Title: Homo sapiens CNTFR – Ciliary neurotrophic factor receptor subunit alpha

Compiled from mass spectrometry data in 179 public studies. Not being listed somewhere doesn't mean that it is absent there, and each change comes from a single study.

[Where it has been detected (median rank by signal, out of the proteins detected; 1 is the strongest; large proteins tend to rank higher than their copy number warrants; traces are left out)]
- urine	no. 230 of 990 (12 studies, middle half 180 to 280)
- iPSC-derived neurons	no. 860 of 6900 (5 studies, 600 to 5400)
- cortical organoids	no. 860 of 4800 (5 studies, 300 to 2500)
- cerebrospinal fluid	no. 360 of 780 (23 studies, middle half 310 to 420)
- induced neurons	no. 1200 of 5900 (5 studies, 710 to 1300)
- pluripotent stem cell-derived neurons	no. 970 of 4100 (1 study)
- iPSC-derived neuronal cells	no. 1400 of 7600 (1 study)
- telencephalic organoids	no. 1300 of 5900 (1 study)
- neural stem cells	no. 1500 of 8400 (2 studies, 1100 to 2000)
- thoracic aorta	no. 1400 of 6800 (1 study)
- NBL-S cells	no. 1200 of 3900 (1 study)
- iPSC-derived neural cells	no. 1700 of 8300 (1 study)
- articular chondrocytes	no. 1600 of 7200 (1 study)
- frontal lobe	no. 1100 of 3000 (1 study)
- white matter	no. 1600 of 6900 (1 study)
- blood plasma	no. 590 of 840 (1 study)
- temporal cortex	no. 1400 of 4800 (2 studies, 980 to 1800)
- iPSC-derived dopaminergic neurons	no. 1900 of 8800 (1 study)
- subcutaneous adipose tissue	no. 1300 of 3900 (3 studies, 820 to 2500)
- premotor cortex	no. 1300 of 3700 (1 study)
- SK-N-BE(2) cells	no. 1800 of 6600 (2 studies, 1400 to 2200)
- neural stem cell spheroids	no. 1200 of 2600 (1 study)
- cerebellum	no. 1400 of 3700 (5 studies, 560 to 1800)
- kidney organoids	no. 1500 of 4200 (1 study)
- SH-SY5Y cells	no. 1900 of 7300 (12 studies, middle half 1500 to 2800)
- brain organoids (Homo sapiens with Oropouche virus)	no. 1700 of 5200 (1 study)
- differentiated SH-SY5Y cells	no. 860 of 1300 (1 study)
- cerebral cortex	no. 1800 of 5500 (4 studies, 1500 to 2300)
- brainstem	no. 1500 of 4000 (1 study)
- iPSC-derived cardiomyocytes	no. 2300 of 8600 (2 studies, 1800 to 2700)
- olfactory bulb	no. 1400 of 3000 (2 studies, 1300 to 1400)
- cerebral organoids	no. 1900 of 5700 (8 studies, middle half 1400 to 2200)
- midbrain organoids	no. 1700 of 4400 (2 studies, 320 to 3000)
- differentiated neural progenitor cells	no. 2000 of 5900 (1 study)
- CA1 region of hippocampus	no. 1900 of 5300 (1 study)
- entorhinal cortex	no. 1900 of 4800 (1 study)
- frontal cortex	no. 1900 of 5100 (2 studies)
- BE(2)-C cells	no. 2000 of 5400 (2 studies, 1700 to 2300)
- SK-N-BE(2)-C cells	no. 1900 of 4700 (1 study)
- visceral adipose tissue	no. 1400 of 2400 (2 studies)
- iPSC-derived midbrain dopaminergic neurons	no. 2400 of 6800 (2 studies, 1600 to 3300)
- perirhinal cortex	no. 2100 of 4900 (1 study)
- iPSC-derived cortical neurons	no. 2200 of 5500 (2 studies, 1600 to 2800)
- hippocampus	no. 2100 of 4700 (2 studies, 1900 to 2300)
- pheochromocytoma cells	no. 1900 of 3600 (1 study)
- iPSC-derived midbrain progenitor cells	no. 2600 of 6700 (1 study)
- dentate gyrus	no. 2300 of 4900 (1 study)
- olfactory mucosa	no. 1900 of 3300 (1 study)
- SK-N-SH cells	no. 1900 of 3300 (1 study)
- substantia nigra	no. 2400 of 5000 (2 studies, 2100 to 2600)
- prefrontal cortex	no. 3100 of 8500 (1 study)
- COR-L24 cells	no. 3100 of 8500 (1 study)
- brain	no. 2500 of 5100 (3 studies, 1900 to 2500)
- IMR-32 cells	no. 1900 of 3200 (1 study)
- parietal cortex	no. 2100 of 3700 (1 study)
- medulloblastoma tumor	no. 3200 of 8300 (1 study)
- right atrial appendage	no. 2200 of 3900 (1 study)
- brainstem organoids	no. 1900 of 3000 (1 study)
- medulloblastoma	no. 3100 of 7700 (2 studies)
- SK-N-SH cells (Homo sapiens with Japanese encephalitis virus)	no. 2000 of 3200 (1 study)
- SK-N-BE(2) cells (Homo sapiens with Human alphaherpesvirus 3)	no. 2700 of 5600 (1 study)
- iPSC-derived cardiac cells	no. 3000 of 6800 (1 study)
- occipital cortex	no. 2300 of 3800 (1 study)
- neural progenitor cells	no. 3100 of 7300 (3 studies, 2600 to 3300)
- SK-N-SH cells (Homo sapiens with West Nile virus)	no. 2100 of 3200 (1 study)
- skeletal muscle	no. 2700 of 5100 (1 study)
- temporal artery	no. 2500 of 4200 (1 study)
- LGG275 astrocytoma cells	no. 2900 of 5300 (1 study)
- temporal lobe	no. 2500 of 3800 (1 study)
- neuroblastoma cells	no. 2600 of 3800 (1 study)
- right atrium	no. 3200 of 5300 (1 study)
- D283 Med cells	no. 4200 of 9600 (1 study)
- cultured adipocytes	no. 3400 of 6000 (1 study)
- double-positive cells	no. 3300 of 5800 (1 study)
- lentoid bodies	no. 4200 of 8700 (1 study)
- KCNR cells	no. 4200 of 8700 (1 study)
- neurons	no. 3500 of 5800 (1 study)
- high-grade glioma	no. 3200 of 4600 (1 study)
- MAST109 cells	no. 4500 of 8700 (1 study)
- GSC456 glioblastoma stem cells	no. 4100 of 7000 (1 study)
- Mast97 cells	no. 4700 of 8700 (1 study)
- breast	no. 4300 of 7300 (1 study)
- embryoid bodies	no. 4900 of 9000 (1 study)
- hippocampal graft (Homo sapiens with Mus musculus)	no. 5200 of 7600 (1 study)
- prostate cancer cells	no. 6500 of 9600 (1 study)

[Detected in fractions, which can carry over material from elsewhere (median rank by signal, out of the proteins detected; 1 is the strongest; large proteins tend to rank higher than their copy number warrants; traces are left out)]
- SH-SY5Y cells, cell surface	no. 12 of 2300 (1 study)
- neuroblastoma xenograft, plasma membrane	no. 210 of 4300 (1 study)
- NB-EBC1 cells, plasma membrane	no. 300 of 5000 (1 study)
- IMR-5 cells, plasma membrane	no. 360 of 4500 (1 study)
- NGP cells, plasma membrane	no. 420 of 5500 (1 study)
- NB-19 cells, culture medium	no. 160 of 750 (1 study)
- SK-N-BE(2)-C cells, plasma membrane	no. 450 of 4900 (1 study)
- retina, RIPA buffer extract	no. 440 of 4600 (1 study)
- adipocytes, extracellular vesicles	no. 220 of 920 (1 study)
- Kelly cells, plasma membrane	no. 470 of 3400 (1 study)
- cerebrospinal fluid, depleted of abundant proteins	no. 320 of 1400 (2 studies, 190 to 460)
- white matter, extracellular vesicles	no. 510 of 3500 (1 study)
- T128 cells, cell surface	no. 460 of 2800 (1 study)
- blood plasma, depleted of abundant proteins	no. 440 of 2200 (3 studies, 220 to 450)
- retina, lysis buffer extract	no. 720 of 4400 (1 study)
- NLF cells, plasma membrane	no. 750 of 4300 (1 study)
- fetal cortex cerebroids, insoluble extracellular matrix fraction	no. 740 of 2500 (1 study)
- SH-SY5Y cells, mitochondria	no. 820 of 3000 (1 study)
- SH-SY5Y cells, plasma membrane	no. 1100 of 4600 (1 study)
- hippocampus, RIPA buffer extract	no. 1100 of 4200 (1 study)
- hippocampus, lysis buffer extract	no. 1200 of 4300 (1 study)
- angular gyrus, sarkosyl-insoluble fraction	no. 2100 of 7500 (1 study)

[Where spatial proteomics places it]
- plasma membrane	HEK293 cells, iNeurons

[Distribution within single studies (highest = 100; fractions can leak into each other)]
- COR-L24 cells 100, KYSE-270 cells 3, TT cells 2
- NBL-S cells 100, SH-SY5Y cells 78, NLF cells 49

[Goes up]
- brain microvessels isolated from post-mortem human cortex | development group (neonates and infants) vs children and adults | 2.7x (n=10)
- human cerebral organoids derived from stem cells | day 43 vs day 0 of differentiation | 2.2x (n=4)
- human cerebral organoids derived from stem cells | day 70 vs day 0 of differentiation | 2x (n=4)
- human cerebral organoids derived from stem cells | day 120 vs day 0 of differentiation | 1.9x (n=4)
- 10-week cortical organoids differentiated from human induced pluripotent stem cells vs human induced pluripotent stem cells (UCLiOO017-A-1 line) | cortical organoids (IDMA medium) vs undifferentiated iPSCs | quantified only in IDMA organoid (n=3)
- 10-week cortical organoids differentiated from human induced pluripotent stem cells vs human induced pluripotent stem cells (UCLiOO017-A-1 line) | cortical organoids (BrainPhys medium) vs undifferentiated iPSCs | quantified only in BrainPhys organoid (n=3)
- human neural stem cells differentiated in culture for 14 days vs human neural stem cells in culture | 14 days of differentiation (PBS) vs undifferentiated | 3.1x (n=3)
- adipocytes differentiated in culture from stromal vascular fraction cells of human subcutaneous adipose tissue | rosiglitazone vs solvent control | quantified only in rosiglitazone (n=7)
- embryoid bodies differentiated from human hi12 iPSCs vs human hi12 induced pluripotent stem cells | embryoid bodies vs iPSCs | 5.6x (n=3)
- embryoid bodies differentiated from human H9 embryonic stem cells vs human H9 embryonic stem cells | embryoid body differentiation vs undifferentiated stem cells | 4.7x (n=3)
- frontal cortex tissue homogenates from human donors | Alzheimer's disease (Braak 4-6) vs non-demented controls (Braak 0-3) | 1.6x (n=30)
- frontal cortex tissue homogenates from human donors | cerebral amyloid angiopathy vs non-demented controls (Braak 0-3) | 1.6x (n=5)
- extracellular vesicles from human HEK-293T cells | TSPAN2 overexpression vs CD63 overexpression | 1.9x (n=3)
- human IMR-32 neuroblastoma cells stably transduced with shRNA lentivirus | PHLDA1 silencing vs control shRNA | 2.5x (n=5)
- H9 human embryonic stem cells differentiating into induced neurons by NGN2 induction | day 1 vs day 0 of neuronal differentiation | 1.4x (n=2)
- H9 human embryonic stem cells differentiating into induced neurons by NGN2 induction | day 2 vs day 0 of neuronal differentiation | 1.5x (n=2)
- H9 human embryonic stem cells differentiating into induced neurons by NGN2 induction | day 4 vs day 0 of neuronal differentiation | 5.7x (n=2)
- H9 human embryonic stem cells differentiating into induced neurons by NGN2 induction | day 6 vs day 0 of neuronal differentiation | 12x (n=2); this study has 3 more such comparisons
- human iPSC-derived NGN2-induced glial-free excitatory neurons (igNeurons) differentiated from iPSCs | 9 days of differentiation vs undifferentiated iPSCs | quantified only in Day 9 (n=3)
- human iPSC-derived NGN2-induced glial-free excitatory neurons (igNeurons) differentiated from iPSCs | day 40 neurons vs undifferentiated iPSCs | quantified only in Day 40 (n=3)
- human iPSC-derived cells carrying doxycycline-inducible NGN2, cultured feeder-free | day 7 of neuronal induction vs undifferentiated iPSCs | 9x (n=3)
- human iPSC-derived cells carrying doxycycline-inducible NGN2, cultured feeder-free | day 14 of neuronal induction vs undifferentiated iPSCs | 11x (n=3)
- human KOLF2.1J iPSCs differentiated into neurons in culture | day 7 of neuronal differentiation vs undifferentiated iPSCs | 19x (n=5)
- human KOLF2.1J iPSCs differentiated into neurons in culture | day 10 of neuronal differentiation vs undifferentiated iPSCs | 25x (n=5)
- human KOLF2.1J iPSCs differentiated into neurons in culture | day 14 of neuronal differentiation vs undifferentiated iPSCs | 38x (n=5)
- human KOLF2.1J iPSCs differentiated into neurons in culture | day 21 of neuronal differentiation vs undifferentiated iPSCs | 33x (n=5)
- human KOLF2.1J iPSCs differentiated into neurons in culture | day 28 of neuronal differentiation vs undifferentiated iPSCs | 30x (n=5)
- human NGN3-inducible iPSC-derived neurons (NGN3m line) differentiated in culture | day 5 vs day 0 of doxycycline-induced NGN3 differentiation | quantified only in Day 5 (n=3)
- human NGN3-inducible iPSC-derived neurons (NGN3m line) differentiated in culture | day 5 vs day 3 of doxycycline-induced NGN3 differentiation | quantified only in Day 5 (n=3)
- kidney organoids differentiated from human induced pluripotent stem cells | day 34 vs day 22 of differentiation | 3.2x (n=3)
- human LUHMES cells differentiated towards neurons in culture | day 15 of differentiation vs day 0, wild type | quantified only in WT day 15 (n=3)
- human NB1 neuroblastoma cells | ALKAL2 with lorlatinib vs ALKAL2 alone, 24 h | 1.7x (n=2)
- 3D neural stem cell spheroids derived from human SBAD2 iPSCs by neural induction vs human SBAD2 induced pluripotent stem cells | day 21 neural stem cells vs day 0 iPSCs | quantified only in D21 control (n=5)
- human ReNcell neural stem cells differentiated into neurons | day 3 vs day 0 of neuronal induction, 2D culture | 3.2x (n=2)
- human ReNcell neural stem cells differentiated into neurons | day 8 vs day 0 of neuronal induction, 2D culture | 4.8x (n=2)
- human ReNcell neural stem cells differentiated into neurons | day 18 vs day 0 of neuronal induction, 2D culture | 3.7x (n=2)
- human ReNcell neural stem cells differentiated into neurons | day 3 vs day 0 of neuronal induction, 3D culture | 2.6x (n=2); this study has 2 more such comparisons
- in vitro differentiated human SGBS adipocytes | rosiglitazone vs DMSO (4 days) | 1.6x (n=4)
- in vitro differentiated human SGBS adipocytes | rosiglitazone vs DMSO (8 days) | 1.5x (n=3)
- human SH-SY5Y neuroblastoma cells | differentiated vs undifferentiated, wild type | 3.1x (n=3)
- human SH-SY5Y neuroblastoma cells | retinoic acid in 10% FBS for 6 days vs undifferentiated | 3.6x (n=3)
- human SH-SY5Y neuroblastoma cells | retinoic acid in 3% FBS for 6 days vs undifferentiated | 2.6x (n=3)
- human pluripotent stem cells differentiating into cerebral organoids | 1 day vs 0 min of differentiation | 1.6x (n=4)
- human pluripotent stem cells differentiating into cerebral organoids | 4 days vs 0 min of differentiation | 4x (n=4)
- human pluripotent stem cells differentiating into cerebral organoids | 8 days vs 0 min of differentiation | 4.3x (n=4)

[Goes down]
- high-abundance-protein-depleted serum from adult humans | COVID-19 patients vs healthy controls | 1.4x (n=7)
- surgically resected breast tissue from patients with triple-negative breast cancer | triple-negative breast tumor vs matched adjacent non-tumor tissue | 14x (n=9)
- human iPSC-derived cardiomyocytes | day 60 vs day 5 of maturation, cTnC D65A mutant | 2.7x (n=3)
- liver tissue from patients with hepatocellular carcinoma | hepatocellular carcinoma tumor vs adjacent non-tumor tissue | 2x (n=124)
- human MNT-1 melanoma cells | Benzyl-alpha-GalNAc vs untreated | 1.7x (n=4)
- human induced pluripotent stem cell-derived retinal pigment epithelium monolayers | 12 h after enzymatic dissociation vs undissociated monolayer | 1.4x (n=3)
- human induced pluripotent stem cell-derived retinal pigment epithelium monolayers | 48 h after enzymatic dissociation vs undissociated monolayer | 1.7x (n=3)
- in vitro differentiated human SGBS adipocytes | 10 µM TCBPA vs DMSO (8 days) | 1.7x (n=4)
- urine of adult people | CKD stage 3 vs healthy controls | 3x (n=6)
- urine of adult people | CKD stage 5 vs healthy controls | 36x (n=6)
- urine of adult people | CKD stage 5 vs CKD stage 1 | 24x (n=9)
- urine of human adults | Crohn's disease vs healthy controls | 2.6x (n=50)
- urine of people in living kidney transplantation | recipients 4 weeks after transplantation vs donors before transplantation | 1.8x (n=23)

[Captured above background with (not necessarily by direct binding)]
- cell surface of human 293T cells | biotinylated glycoproteins vs non-biotinylated background, parental cells | quantified only in PAR surface (n=4)
- cell surface of human 293T cells | biotinylated glycoproteins vs non-biotinylated background, TECPR2 mutant cells | quantified only in MUT surface (n=4)
- StcE E447D mucin pull-downs from human SK-BR-3 breast cancer cell lysate vs human SK-BR-3 breast cancer cell lysate | StcE E447D pull-down vs unenriched lysate | 3100x (n=3)

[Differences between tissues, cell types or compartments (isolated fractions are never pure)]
- Homo sapiens extracellular vesicles | adipocyte-fraction EVs vs stromal vascular fraction EVs | 4.6x higher (n=11)
- extracellular vesicles isolated by density gradient from postmortem brain tissue of individuals with Alzheimer's disease | density fraction 4 (endo-lysosomal-enriched EVs) vs fraction 1 (plasma membrane-enriched EVs) | 3.5x lower (n=8)
- extracellular vesicles isolated by density gradient from postmortem brain tissue of individuals with Alzheimer's disease | density fraction 8 vs fraction 1 | 6.8x lower (n=5)
- cortical brain tissue of healthy adult humans | isolated cerebral vessels vs bulk cortical tissue | 4.5x lower (n=4)
- Homo sapiens cerebrospinal fluid | extracellular vesicles vs input CSF | 4.8x lower (n=2, technical repeats)
- Homo sapiens | hSYN1::dTomato+ neurons vs SOX2::EGFP+ progenitors at day 60 | 1.6x lower (n=3)
- Homo sapiens | hSYN1::dTomato+ neurons vs SOX2::EGFP+ progenitors at day 120 | 1.4x lower (n=3)